Title: Ribosome assembly protein 4 (RSA4), Saccharomyces cerevisiae

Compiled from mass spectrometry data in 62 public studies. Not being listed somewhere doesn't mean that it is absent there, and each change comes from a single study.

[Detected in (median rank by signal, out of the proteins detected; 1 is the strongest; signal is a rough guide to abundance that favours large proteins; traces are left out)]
- cultured cells	rank 1500 of 3500 (57 studies, middle half 1200 to 1700)

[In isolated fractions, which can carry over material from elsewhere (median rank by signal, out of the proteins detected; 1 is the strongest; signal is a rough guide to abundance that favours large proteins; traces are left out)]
- cultured cells, crude membranes	rank 230 of 3500 (1 study)
- cultured cells, 78,000 g pellet	rank 430 of 2800 (1 study)
- cultured cells, nucleus	rank 540 of 3400 (1 study)
- cultured cells, carbonate-washed membranes	rank 710 of 2900 (1 study)
- cultured cells, chromatin	rank 900 of 4000 (1 study)
- cultured cells, insoluble fraction	rank 800 of 3200 (1 study)
- cultured cells, 24,000 g pellet	rank 1000 of 3400 (1 study)

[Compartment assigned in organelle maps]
- nucleus	yeast cells

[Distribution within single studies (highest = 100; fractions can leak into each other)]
- fractions of cultured cells: crude membranes 100, whole 48, carbonate-washed membranes 43, ER membranes, Rtn1 immunoisolation 19
- fractions of cultured cells: 78,000 g pellet 100, 24,000 g pellet 41, 1,000 g pellet 41, cytosol 36, down to 12,000 g pellet 27

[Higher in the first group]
- 30 min recovery vs YPE growth, wild type — Saccharomyces cerevisiae cells — 1.5× (n=3)
- 2 h recovery vs YPE growth, wild type — Saccharomyces cerevisiae cells — 1.8× (n=3)

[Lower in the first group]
- tunicamycin (4 h) vs untreated — wild-type Saccharomyces cerevisiae cells grown in SCD medium — 2.2× (n=4)
- tunicamycin (4 h) vs untreated, in rpn4 deletion cells — wild-type Saccharomyces cerevisiae cells grown in SCD medium — 1.8× (n=4)
- nitrogen limitation (C/N 50) vs carbon limitation — Saccharomyces cerevisiae chemostat cultures at dilution rate 0.2 per hour — 1.3× (n=2)
- 42 °C for 60 min vs 25 °C, wild type — Saccharomyces cerevisiae cells — 1.8× (n=3)
- 42 °C for 60 min vs 25 °C, Hsf1-depleted Msn2/4-deleted cells — Saccharomyces cerevisiae cells — 1.9× (n=3)
- 37 °C for 60 min vs 25 °C, Hsf1-depleted Msn2/4-deleted cells — Saccharomyces cerevisiae cells — 1.8× (n=3)
- 8 mM DTT (2 h) vs untreated — whole-cell homogenate of Saccharomyces cerevisiae (strain SSY122) cells grown in SCD medium — 1.6× (n=3)
- 2 ug/ml tunicamycin (3 h) vs untreated — whole-cell homogenate of Saccharomyces cerevisiae (strain SSY122) cells grown in SCD medium — 1.6× (n=3)
- ethanol vs glucose as carbon source, wild type — Saccharomyces cerevisiae cells — 2× (n=4)

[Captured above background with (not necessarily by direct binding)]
- Prp43-TAP pull-down vs untagged control pull-down — TAP pull-downs from Saccharomyces cerevisiae BY4741 cells grown in YPD — 29× (n=4)